guaA (glutamine-hydrolyzing GMP synthase) in Vibrio parahaemolyticus

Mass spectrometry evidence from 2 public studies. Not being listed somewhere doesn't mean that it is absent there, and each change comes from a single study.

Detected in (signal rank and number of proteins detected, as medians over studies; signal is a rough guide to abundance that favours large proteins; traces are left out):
biofilm: no. 64 of 1600 (1 study)
cultured cells: no. 85 of 2200 (1 study)

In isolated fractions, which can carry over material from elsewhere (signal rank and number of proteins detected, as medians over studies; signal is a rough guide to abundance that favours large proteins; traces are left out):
cultured cells, culture medium: no. 330 of 1200 (1 study)